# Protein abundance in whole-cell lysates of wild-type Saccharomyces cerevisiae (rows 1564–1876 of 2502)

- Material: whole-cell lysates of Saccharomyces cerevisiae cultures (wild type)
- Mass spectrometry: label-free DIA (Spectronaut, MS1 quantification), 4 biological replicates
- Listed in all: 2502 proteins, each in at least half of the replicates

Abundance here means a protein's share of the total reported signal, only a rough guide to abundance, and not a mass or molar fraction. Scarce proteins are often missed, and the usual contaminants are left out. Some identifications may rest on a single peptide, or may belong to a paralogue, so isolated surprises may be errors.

- GPN3 – GPN-loop GTPase 3 | 47 ppm
- CYM1 – Presequence protease, mitochondrial | 47 ppm
- SCP1 – Transgelin | 47 ppm
- UBR1 – E3 ubiquitin-protein ligase UBR1 | 47 ppm
- PHO5 – Repressible acid phosphatase | 47 ppm
- POL31 – DNA polymerase delta small subunit | 47 ppm
- POM34 – Nucleoporin POM34 | 47 ppm
- DPH1 – 2-(3-amino-3-carboxypropyl)histidine synthase subunit 1 | 47 ppm
- TAF12 – SAGA complex/transcription factor TFIID complex subunit TAF12 | 47 ppm
- PDE2 – 3',5'-cyclic-nucleotide phosphodiesterase 2 | 47 ppm
- GET2 – Golgi to ER traffic protein 2 | 47 ppm
- REE1 – Regulation of enolase protein 1 | 46 ppm
- BNA5 – Kynureninase | 46 ppm
- GPX2 – Glutathione peroxidase-like peroxiredoxin 2 | 46 ppm
- YML131W – Uncharacterized membrane protein YML131W | 46 ppm
- RSC4 – Chromatin structure-remodeling complex subunit RSC4 | 46 ppm
- IMH1 – Golgin IMH1 | 46 ppm
- THI7/THI72 – Thiamine transporter | 46 ppm
- CET1 – mRNA-capping enzyme subunit beta | 46 ppm
- YLR287C – Uncharacterized protein YLR287C | 46 ppm
- MCT1 – Malonyl CoA-acyl carrier protein transacylase, mitochondrial | 46 ppm
- TOH1 – Probable circularly permuted 1,3-beta-glucanase YJL171C | 46 ppm
- ZDS1 – Protein ZDS1 | 46 ppm
- RRP3 – ATP-dependent rRNA helicase RRP3 | 46 ppm
- TRM44 – tRNA (uracil-O(2)-)-methyltransferase | 46 ppm
- MRP1 – Small ribosomal subunit protein mS43 | 46 ppm
- EKI1 – Ethanolamine kinase | 46 ppm
- YOR283W – Broad-specificity phosphatase YOR283W | 46 ppm
- YPD1 – Phosphorelay intermediate protein YPD1 | 46 ppm
- VPS5 – Vacuolar protein sorting-associated protein 5 | 46 ppm
- SMC1 – Structural maintenance of chromosomes protein 1 | 46 ppm
- CEX1 – Cytoplasmic export protein 1 | 46 ppm
- MSH2 – DNA mismatch repair protein MSH2 | 46 ppm
- UTP14 – U3 small nucleolar RNA-associated protein 14 | 46 ppm
- SYO1 – Synchronized import protein 1 | 46 ppm
- SET5 – Histone-lysine N-methyltransferase SET5 | 45 ppm
- SDH4 – Succinate dehydrogenase [ubiquinone] cytochrome b small subunit, mitochondrial | 45 ppm
- FET3 – Iron transport multicopper oxidase FET3 | 45 ppm
- CMD1 – Calmodulin | 45 ppm
- BEM4 – GTPase-GDP dissociation stimulator BEM4 | 45 ppm
- POL1 – DNA polymerase alpha catalytic subunit A | 45 ppm
- CPR7 – Peptidyl-prolyl cis-trans isomerase CYP7 | 45 ppm
- APL5 – AP-3 complex subunit delta | 45 ppm
- ECM32 – Putative ATP-dependent RNA helicase ECM32 | 45 ppm
- DUG2 – Probable di- and tripeptidase DUG2 | 45 ppm
- APM3 – AP-3 complex subunit mu | 45 ppm
- CCS1 – Superoxide dismutase 1 copper chaperone | 45 ppm
- SAD1 – Pre-mRNA-splicing factor SAD1 | 44 ppm
- CTF4 – DNA polymerase alpha-binding protein | 44 ppm
- GRH1 – GRASP65 homolog protein 1 | 44 ppm
- YKL050C – Uncharacterized protein YKL050C | 44 ppm
- LAC1 – Ceramide synthase LAC1 | 44 ppm
- PRI1 – DNA primase small subunit | 44 ppm
- CKB2 – Casein kinase II subunit beta' | 44 ppm
- UBA2 – Ubiquitin-activating enzyme E1-like | 44 ppm
- ERG4 – Delta(24(24(1)))-sterol reductase ERG4 | 44 ppm
- GCN3 – Translation initiation factor eIF2B subunit alpha | 44 ppm
- TY1B-MR1 – Transposon Ty1-MR1 Gag-Pol polyprotein | 44 ppm
- PRP19 – Pre-mRNA-processing factor 19 | 44 ppm
- BRO1 – Vacuolar-sorting protein BRO1 | 44 ppm
- UTR1 – NAD(+) kinase | 44 ppm
- COG6 – Conserved oligomeric Golgi complex subunit 6 | 44 ppm
- CBC2 – Nuclear cap-binding protein subunit 2 | 44 ppm
- DBP8 – ATP-dependent RNA helicase DBP8 | 44 ppm
- APD1 – Actin patches distal protein 1 | 44 ppm
- HMT1 – Protein arginine N-methyltransferase 1 | 44 ppm
- TFC4 – Transcription factor tau 131 kDa subunit | 43 ppm
- AIM21 – Altered inheritance of mitochondria protein 21 | 43 ppm
- PFD1 – Prefoldin subunit 1 | 43 ppm
- YBR287W – Uncharacterized transporter YBR287W | 43 ppm
- PAM1 – Protein PAM1 | 43 ppm
- DPH2 – 2-(3-amino-3-carboxypropyl)histidine synthase subunit 2 | 43 ppm
- BPL1 – Biotin--protein ligase | 43 ppm
- NOC3 – Nucleolar complex-associated protein 3 | 43 ppm
- PBP4 – Protein PBP4 | 43 ppm
- RPP1 – Ribonuclease P/MRP protein subunit RPP1 | 43 ppm
- YKL063C – Uncharacterized protein YKL063C | 43 ppm
- PDR17 – Phosphatidylinositol transfer protein PDR17 | 43 ppm
- YCR087C-A – UPF0743 protein YCR087C-A | 43 ppm
- WTM2 – Transcriptional modulator WTM2 | 43 ppm
- YRB30 – Ran-specific GTPase-activating protein 30 | 43 ppm
- NUP157 – Nucleoporin NUP157 | 43 ppm
- HEM12 – Uroporphyrinogen decarboxylase | 43 ppm
- YPL247C – WD repeat-containing protein YPL247C | 43 ppm
- DTD1 – D-aminoacyl-tRNA deacylase | 43 ppm
- UTP18 – U3 small nucleolar RNA-associated protein 18 | 43 ppm
- RAD51 – DNA repair protein RAD51 | 42 ppm
- CPP2 – Lipid-anchored plasma membrane protein CPP2 | 42 ppm
- UTP6 – U3 small nucleolar RNA-associated protein 6 | 42 ppm
- EBP2 – rRNA-processing protein EBP2 | 42 ppm
- TOP1 – DNA topoisomerase 1 | 42 ppm
- YME2 – Mitochondrial escape protein 2 | 42 ppm
- RPC53 – DNA-directed RNA polymerase III subunit RPC4 | 42 ppm
- YML6 – Large ribosomal subunit protein uL4m | 42 ppm
- MRPL3 – Large ribosomal subunit protein mL44 | 42 ppm
- TIM11 – ATP synthase subunit e, mitochondrial | 42 ppm
- DDP1 – Diphosphoinositol polyphosphate phosphohydrolase DDP1 | 42 ppm
- YBR056W – Uncharacterized glycosyl hydrolase YBR056W | 42 ppm
- RRP45 – Exosome complex component RRP45 | 42 ppm
- AVL9 – Late secretory pathway protein AVL9 | 42 ppm
- HIF1 – HAT1-interacting factor 1 | 42 ppm
- IRR1 – Cohesin subunit SCC3 | 42 ppm
- INO80 – Chromatin-remodeling ATPase INO80 | 42 ppm
- FAT1 – Very long-chain fatty acid transport protein | 42 ppm
- NUT1 – Mediator of RNA polymerase II transcription subunit 5 | 41 ppm
- MRX12 – MIOREX complex component 12 | 41 ppm
- SYH1 – SMY2 homolog 2 | 41 ppm
- UTR2 – Congo red hypersensitive protein 2 | 41 ppm
- GSC2 – 1,3-beta-glucan synthase component GSC2 | 41 ppm
- ALG6 – Dolichyl pyrophosphate Man9GlcNAc2 alpha-1,3-glucosyltransferase | 41 ppm
- ARH1 – Probable NADPH:adrenodoxin oxidoreductase, mitochondrial | 41 ppm
- GNT1 – Glucose N-acetyltransferase 1 | 41 ppm
- MEU1 – S-methyl-5'-thioadenosine phosphorylase | 41 ppm
- SRB4 – Mediator of RNA polymerase II transcription subunit 17 | 41 ppm
- EGD1 – Nascent polypeptide-associated complex subunit beta-1 | 41 ppm
- MDY2 – Ubiquitin-like protein MDY2 | 41 ppm
- MYO3 – Myosin-3 | 41 ppm
- RUP1 – UBA domain-containing protein RUP1 | 41 ppm
- EXO84 – Exocyst complex component EXO84 | 41 ppm
- NOT5 – General negative regulator of transcription subunit 5 | 41 ppm
- ATP20 – ATP synthase subunit g, mitochondrial | 41 ppm
- GPH1 – Glycogen phosphorylase | 41 ppm
- ARC19 – Actin-related protein 2/3 complex subunit 4 | 41 ppm
- ELP4 – Elongator complex protein 4 | 41 ppm
- PLP2 – Phosducin-like protein 2 | 41 ppm
- CBF1 – Centromere-binding protein 1 | 41 ppm
- IKI1 – Elongator complex protein 5 | 41 ppm
- THO2 – THO complex subunit 2 | 40 ppm
- YNL035C – Uncharacterized WD repeat-containing protein YNL035C | 40 ppm
- SET2 – Histone-lysine N-methyltransferase, H3 lysine-36 specific | 40 ppm
- PCK1 – Phosphoenolpyruvate carboxykinase (ATP) | 40 ppm
- SSL2 – General transcription and DNA repair factor IIH helicase/translocase subunit XPB/SSL2 | 40 ppm
- RAD27 – Flap endonuclease 1 | 40 ppm
- SGV1 – Serine/threonine-protein kinase BUR1 | 40 ppm
- PHO91 – Low-affinity phosphate transporter PHO91 | 40 ppm
- NUP84 – Nucleoporin NUP84 | 40 ppm
- HDA1 – Histone deacetylase HDA1 | 40 ppm
- KAP114 – Importin subunit beta-5 | 40 ppm
- SEC22 – Protein transport protein SEC22 | 40 ppm
- RMD1 – Sporulation protein RMD1 | 40 ppm
- MIC10 – MICOS complex subunit MIC10 | 40 ppm
- YPR089W – Dilute domain-containing protein YPR089W | 40 ppm
- RFS1 – Protein RFS1 | 40 ppm
- RPL36B – Large ribosomal subunit protein eL36B | 40 ppm
- DNF2 – Phospholipid-transporting ATPase DNF2 | 40 ppm
- SHE2 – SWI5-dependent HO expression protein 2 | 39 ppm
- EMC4 – ER membrane protein complex subunit 4 | 39 ppm
- RPB3 – DNA-directed RNA polymerase II subunit RPB3 | 39 ppm
- PIK1 – Phosphatidylinositol 4-kinase PIK1 | 39 ppm
- RRP9 – Ribosomal RNA-processing protein 9 | 39 ppm
- PBS2 – MAP kinase kinase PBS2 | 39 ppm
- KAP120 – Importin beta-like protein KAP120 | 39 ppm
- MVP1 – Sorting nexin MVP1 | 39 ppm
- SPC1 – Signal peptidase complex subunit 1 | 39 ppm
- DRS2 – Phospholipid-transporting ATPase DRS2 | 39 ppm
- RGI1 – Respiratory growth induced protein 1 | 39 ppm
- TRM732 – tRNA (32-2'-O)-methyltransferase regulator TRM732 | 39 ppm
- INP53 – Polyphosphatidylinositol phosphatase INP53 | 39 ppm
- YGR266W – Uncharacterized protein YGR266W | 39 ppm
- MID2 – Cell wall integrity sensor MID2 | 39 ppm
- UBP14 – Ubiquitin carboxyl-terminal hydrolase 14 | 39 ppm
- GIP3 – GLC7-interacting protein 3 | 39 ppm
- YCR043C – Uncharacterized protein YCR043C | 39 ppm
- IMP3 – U3 small nucleolar ribonucleoprotein protein IMP3 | 39 ppm
- MNR2 – Manganese resistance protein MNR2 | 38 ppm
- CDC1 – Cell division control protein 1 | 38 ppm
- SIN4 – Mediator of RNA polymerase II transcription subunit 16 | 38 ppm
- HRR25 – Casein kinase I homolog HRR25 | 38 ppm
- GPI11 – Glycosylphosphatidylinositol anchor biosynthesis protein 11 | 38 ppm
- RPN13 – 26S proteasome regulatory subunit RPN13 | 38 ppm
- TPO1 – Polyamine transporter 1 | 38 ppm
- CRH1 – Congo red hypersensitive protein 1 | 38 ppm
- BRR2 – Pre-mRNA-splicing helicase BRR2 | 38 ppm
- YJL049W – Uncharacterized protein YJL049W | 38 ppm
- PSY2 – Serine/threonine-protein phosphatase 4 regulatory subunit 3 | 38 ppm
- YBP1 – YAP1-binding protein 1 | 38 ppm
- GRX7 – Monothiol glutaredoxin-7 | 38 ppm
- SPT8 – SAGA complex subunit SPT8 | 38 ppm
- LCP5 – U3 small nucleolar ribonucleoprotein protein LCP5 | 38 ppm
- AVT1 – Vacuolar amino acid transporter 1 | 38 ppm
- KIN1 – Serine/threonine protein kinase KIN1 | 38 ppm
- RTT103 – Regulator of Ty1 transposition protein 103 | 38 ppm
- KTR6 – Mannosyltransferase KTR6 | 38 ppm
- NAR1 – Cytosolic Fe-S cluster assembly factor NAR1 | 38 ppm
- FAR8 – Factor arrest protein 8 | 38 ppm
- CMK1 – Calcium/calmodulin-dependent protein kinase I | 38 ppm
- YJL068C – S-formylglutathione hydrolase | 38 ppm
- SWH1 – Oxysterol-binding protein homolog 1 | 38 ppm
- BEM2 – GTPase-activating protein BEM2/IPL2 | 38 ppm
- TFG2 – Transcription initiation factor IIF subunit beta | 37 ppm
- PAP1 – Poly(A) polymerase | 37 ppm
- AST1 – Protein AST1 | 37 ppm
- SBH2 – Protein transport protein SBH2 | 37 ppm
- PAN3 – PAN2-PAN3 deadenylation complex subunit PAN3 | 37 ppm
- HEM14 – Protoporphyrinogen oxidase | 37 ppm
- NPY1 – NAD-capped RNA hydrolase NPY1 | 37 ppm
- PDX3 – Pyridoxamine 5'-phosphate oxidase | 37 ppm
- RPC37 – DNA-directed RNA polymerase III subunit RPC5 | 37 ppm
- CMP2 – Serine/threonine-protein phosphatase 2B catalytic subunit A2 | 37 ppm
- RPB11 – DNA-directed RNA polymerase II subunit RPB11 | 37 ppm
- BET3 – Trafficking protein particle complex subunit BET3 | 37 ppm
- CAK1 – Serine/threonine-protein kinase CAK1 | 37 ppm
- TAF4 – Transcription initiation factor TFIID subunit 4 | 37 ppm
- ZTA1 – Probable quinone oxidoreductase | 37 ppm
- RRP15 – Ribosomal RNA-processing protein 15 | 37 ppm
- RET3 – Coatomer subunit zeta | 37 ppm
- COX4 – Cytochrome c oxidase subunit 4, mitochondrial | 37 ppm
- MSH6 – DNA mismatch repair protein MSH6 | 37 ppm
- HER1 – HMG2-induced ER-remodeling protein 1 | 37 ppm
- REP1 – Partitioning protein REP1 | 37 ppm
- BUG1 – Binder of USO1 and GRH1 protein 1 | 37 ppm
- SIT4 – Serine/threonine-protein phosphatase PP1-1 | 37 ppm
- PSP1 – Protein PSP1 | 37 ppm
- PAM16 – Mitochondrial import inner membrane translocase subunit TIM16 | 37 ppm
- NUP53 – Nucleoporin NUP53 | 37 ppm
- FSH3 – Family of serine hydrolases 3 | 36 ppm
- UTR4 – Enolase-phosphatase E1 | 36 ppm
- TRM10 – tRNA (guanine(9)-N1)-methyltransferase | 36 ppm
- ARC15 – Actin-related protein 2/3 complex subunit 5 | 36 ppm
- MAM3 – Protein MAM3 | 36 ppm
- TVP23 – Golgi apparatus membrane protein TVP23 | 36 ppm
- SWD2 – COMPASS component SWD2 | 36 ppm
- DET1 – Broad-range acid phosphatase DET1 | 36 ppm
- CEG1 – mRNA-capping enzyme subunit alpha | 36 ppm
- TMA16 – Translation machinery-associated protein 16 | 36 ppm
- LIP5 – Lipoyl synthase, mitochondrial | 36 ppm
- RDI1 – Rho GDP-dissociation inhibitor | 36 ppm
- BUD21 – U3 small nucleolar RNA-associated protein 16 | 36 ppm
- PRP8 – Pre-mRNA-splicing factor 8 | 36 ppm
- MUD2 – Splicing factor MUD2 | 36 ppm
- TRA1 – SAGA complex/NuA4 acetyltransferase complex subunit TRA1 | 36 ppm
- TRP4 – Anthranilate phosphoribosyltransferase | 36 ppm
- RSC58 – Chromatin structure-remodeling complex protein RSC58 | 36 ppm
- AIM2 – Protein AIM2 | 35 ppm
- EFM5 – Protein-lysine N-methyltransferase EFM5 | 35 ppm
- YBL055C – Deoxyribonuclease Tat-D | 35 ppm
- YIP4 – Protein YIP4 | 35 ppm
- BDF1 – Bromodomain-containing factor 1 | 35 ppm
- AIM10 – Probable proline--tRNA ligase, mitochondrial | 35 ppm
- SEC6 – Exocyst complex component SEC6 | 35 ppm
- CAB2 – Phosphopantothenate--cysteine ligase CAB2 | 35 ppm
- EFM4 – Protein-lysine N-methyltransferase EFM4 | 35 ppm
- VTC5 – Vacuole transporter chaperone complex subunit 5 | 35 ppm
- MNS1 – Endoplasmic reticulum mannosyl-oligosaccharide 1,2-alpha-mannosidase | 35 ppm
- PEP12 – Syntaxin PEP12 | 35 ppm
- PBY1 – Probable tubulin--tyrosine ligase PBY1 | 35 ppm
- MRP8 – Uncharacterized protein MRP8 | 35 ppm
- WHI3 – Protein WHI3 | 35 ppm
- SIZ1 – E3 SUMO-protein ligase SIZ1 | 35 ppm
- GUP1 – Membrane-bound O-acyltransferase GUP1 | 35 ppm
- UBX2 – UBX domain-containing protein 2 | 35 ppm
- ARP5 – Actin-related protein 5 | 35 ppm
- REB1 – DNA-binding protein REB1 | 35 ppm
- TFA1 – Transcription initiation factor IIE subunit alpha | 35 ppm
- FUI1 – Uridine permease | 35 ppm
- ARO10 – Transaminated amino acid decarboxylase | 34 ppm
- ATO3 – Ammonia transport outward protein 3 | 34 ppm
- ERV2 – FAD-linked sulfhydryl oxidase ERV2 | 34 ppm
- HMO1 – High mobility group protein 1 | 34 ppm
- TIM54 – Mitochondrial import inner membrane translocase subunit TIM54 | 34 ppm
- TAH18 – NADPH-dependent diflavin oxidoreductase 1 | 34 ppm
- NIP7 – 60S ribosome subunit biogenesis protein NIP7 | 34 ppm
- RSE1 – Pre-mRNA-splicing factor RSE1 | 34 ppm
- YFR016C – Uncharacterized protein YFR016C | 34 ppm
- SEC3 – Exocyst complex component SEC3 | 34 ppm
- YLH47 – LETM1 domain-containing protein YLH47, mitochondrial | 34 ppm
- RAV1 – Regulator of V-ATPase in vacuolar membrane protein 1 | 34 ppm
- SAM37 – Sorting assembly machinery 37 kDa subunit | 34 ppm
- SPT7 – SAGA complex subunit SPT7 | 34 ppm
- TRM11 – tRNA (guanine(10)-N(2))-methyltransferase | 34 ppm
- ASF1 – Histone chaperone ASF1 | 33 ppm
- ECM1 – Shuttling pre-60S factor ECM1 | 33 ppm
- UBP12 – Ubiquitin carboxyl-terminal hydrolase 12 | 33 ppm
- MLP2 – Protein MLP2 | 33 ppm
- BFR2 – Protein BFR2 | 33 ppm
- DBF2 – Cell cycle protein kinase DBF2 | 33 ppm
- PEX30 – Peroxisomal membrane protein PEX30 | 33 ppm
- VMA7 – V-type proton ATPase subunit F | 33 ppm
- ERP3 – Protein ERP3 | 33 ppm
- SKG3 – Protein SKG3 | 33 ppm
- NOP6 – Nucleolar protein 6 | 33 ppm
- LOS1 – Exportin-T | 33 ppm
- TFS1 – Carboxypeptidase Y inhibitor | 33 ppm
- SAM50 – Sorting assembly machinery 50 kDa subunit | 33 ppm
- NCR1 – NPC intracellular sterol transporter 1-related protein 1 | 32 ppm
- CSL4 – Exosome complex component CSL4 | 32 ppm
- MOT1 – TATA-binding protein-associated factor MOT1 | 32 ppm
- SNL1 – HSP70 co-chaperone SNL1 | 32 ppm
- QDR2 – Quinidine resistance protein 2 | 32 ppm
- SQS1 – Protein SQS1 | 32 ppm
- DCP1 – mRNA-decapping enzyme subunit 1 | 32 ppm
- ZNG1 – Zinc-regulated GTPase metalloprotein activator 1 | 32 ppm
- EAP1 – Protein EAP1 | 32 ppm
- UGO1 – Mitochondrial fusion and transport protein UGO1 | 32 ppm
- ENT1 – Epsin-1 | 32 ppm
- YGL242C – Ankyrin repeat-containing protein YGL242C | 32 ppm
- AFG3 – Mitochondrial inner membrane m-AAA protease component YTA10 | 32 ppm
- PDH1 – Probable 2-methylcitrate dehydratase | 32 ppm
- PRE4 – Proteasome subunit beta type-7 | 32 ppm
- SNX3 – Sorting nexin-3 | 32 ppm
- MET10 – Sulfite reductase [NADPH] flavoprotein component | 32 ppm
- YPR127W – Putative pyridoxal reductase | 32 ppm
- LSM2 – LSM complex subunit LSM2 | 32 ppm
- SBH1 – Protein transport protein SBH1 | 32 ppm
- NUP116 – Nucleoporin NUP116/NSP116 | 31 ppm
- RRT2 – Diphthine methyltransferase | 31 ppm
- EMC5 – ER membrane protein complex subunit 5 | 31 ppm
- MLS1 – Malate synthase 1 | 31 ppm
- EFM1 – Protein-lysine N-methyltransferase EFM1 | 31 ppm
- TAP42 – Type 2A phosphatase-associated protein 42 | 31 ppm
- RRP46 – Exosome complex component RRP46 | 31 ppm
- GDB1 – Glycogen debranching enzyme | 31 ppm
- RRP7 – Ribosomal RNA-processing protein 7 | 31 ppm